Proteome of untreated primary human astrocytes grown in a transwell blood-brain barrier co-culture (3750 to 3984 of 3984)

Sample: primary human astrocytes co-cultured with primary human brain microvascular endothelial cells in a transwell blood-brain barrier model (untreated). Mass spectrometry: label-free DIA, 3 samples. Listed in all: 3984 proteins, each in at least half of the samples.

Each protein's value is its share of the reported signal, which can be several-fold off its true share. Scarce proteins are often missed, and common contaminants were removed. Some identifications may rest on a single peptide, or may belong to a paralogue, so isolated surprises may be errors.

gene	abundance (ppm)
PDS5B	13
HAUS6	13
EXOSC10	13
TOMM6	13
SLC15A4	13
POLR2G	13
SIRT5	13
GLT8D1	13
POLR2H	13
TUBB1	13
PIPSL	12
NCOA4	12
SARM1	12
SRPK1	12
HECA	12
RIOK3	12
HEATR1	12
CPSF3	12
GTF3C5	12
NOC4L	12
RASA3	12
ARMC1	12
RPS6KA4	12
POLR3B	12
NEFL	12
GNB1L	12
ALG3	12
GGPS1	12
GALNT10	12
TRIM46	12
MAN1A2	12
HEATR5A	12
TAF9/TAF9B	12
PGAP6	12
SCLY	12
GNPAT	12
RPAP1	12
SUGP2	12
TARS2	12
ENTPD3	12
SMG8	12
DOP1B	12
INPP1	12
BAZ1B	12
DNAJC17	12
NADK2	12
CAMK1	12
AKAP8L	12
SLC7A11	12
PPIL2	11
MTMR9	11
MTCL1	11
TRIP11	11
UNC93B1	11
KRAS	11
WDR47	11
ITGA6	11
TTI1	11
SIRT6	11
TCTN3	11
ASB3	11
MEX3A	11
P0C7X5	11
AP5B1	11
MLST8	11
PXDNL	11
VPS37B	11
OLFML3	11
INPP4A	11
COG3	11
ATL2	11
CNOT9	11
CALCOCO2	11
NDN	11
PHIP	11
KANK2	11
PSIP1	11
LEMD3	11
NDOR1	11
CRELD2	11
PLA2G7	11
AMPD3	11
C8orf33	11
RHOBTB3	11
IREB2	11
EIF2D	11
NPHP3	11
GLTP	11
PBRM1	11
KCNN4	11
ENTPD5	10
PPIG	10
FGF1	10
PNKP	10
LEPROT	10
CHSY1	10
ACSF3	10
MRM1	10
TBC1D8B	10
CNTNAP3B/CNTNAP3	10
ABCA3	10
ATP9A	10
UBXN6	10
NF1	10
PPP4R3A	10
TUBGCP3	10
OTUD7B	10
TRRAP	10
BIRC6	10
AP5M1	10
DOCK1	10
NELFCD	10
SPIRE1	10
SAAL1	10
CAMSAP2	9.9
UBR5	9.9
CAB39	9.9
SMPD4	9.9
SDR39U1	9.9
ARVCF	9.8
CHAMP1	9.8
IPO8	9.8
SIL1	9.6
DDX28	9.6
QRICH1	9.6
SLC39A10	9.5
SPG7	9.5
PHLDA2	9.5
SUPV3L1	9.4
OR4K3	9.4
EDC3	9.4
MARF1	9.4
MRPL32	9.3
TPRKB	9.3
DOCK5	9.3
TCF25	9.2
COQ9	9.2
TRNT1	9.2
TXNIP	9.1
LRSAM1	8.9
PEX1	8.8
NSA2	8.8
OSMR	8.8
VCPIP1	8.7
PPP1R10	8.7
EPDR1	8.6
WRAP53	8.6
PRKCA	8.6
NUDCD3	8.6
UGCG	8.5
GTF3C1	8.5
MAEA	8.4
URB2	8.4
CD74	8.4
GTF3C4	8.3
QSOX2	8.3
CHST14	8.2
TAOK2	8.2
KIF1C	8.2
RBKS	8.1
LMOD1	8
TEFM	8
RIOK2	8
AP5Z1	7.9
TIMM29	7.9
TOMM7	7.9
CNOT11	7.8
CASP1/CARD16	7.8
ELP1	7.7
SLC30A9	7.7
DGKQ	7.6
MROH1	7.6
HEATR5B	7.6
HPS6	7.6
AGO1	7.6
PLXND1	7.5
GLMN	7.5
RTF2	7.4
SLC29A1	7.4
STK11	7.3
USP54	7.3
BIRC2	7.3
DCAF5	7.3
CADM1	7.3
DDX52	7.2
UBR3	7.2
CROCC	7.1
PSMB10	7
VPS50	7
GPAM	7
IFT74	7
SMARCD1	6.9
PLXNA3	6.9
SCYL2	6.8
TNFAIP3	6.8
SNX7	6.8
PARN	6.7
MBD1	6.6
IMP4	6.5
MGAT5	6.3
ATXN2	6.2
CNTNAP1	6.2
RELCH	6.2
TTC4	6.1
AP4S1	6.1
ZFYVE1	6
CASK	6
SCAF8	5.9
MIA2	5.9
TGFB2	5.8
C1orf50	5.8
C2orf76	5.7
ATP8A1	5.6
MX1	5.5
STK4	5.4
TOX4	5.1
MICALL1	5.1
CES1	5
SLC12A5/SLC12A7	5
CSNK1G1	5
PCDH11X/PCDH11Y	4.9
OBSL1	4.8
SLC25A19	4.7
KIF23	4.7
ORC4	4.4
PANK3	4.4
RDH13	4.2
TTI2	3.9
MTMR14	3.9
WDR4	3.6
ACYP1	3.5
FUCA2	3.5
PACS2	2.8
TANC2	2.7
MAPK12	1.4